**TCAF1 – TRPM8 channel-associated factor 1, Bos taurus [A5PJN5]**

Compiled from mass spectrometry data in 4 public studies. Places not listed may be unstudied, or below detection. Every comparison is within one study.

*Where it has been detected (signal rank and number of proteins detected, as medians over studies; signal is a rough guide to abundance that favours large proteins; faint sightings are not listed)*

- arcuate nucleus; rank 1000 of 4300 (1 study)
- anterior pituitary; rank 1500 of 3800 (1 study)
- kidney; rank 3300 of 5200 (1 study)

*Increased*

- primary bovine myoblast lines derived from skeletal muscle and expanded in culture | conventional differentiation medium vs undifferentiated myoblasts in myoblast medium | 1.8× (n=2)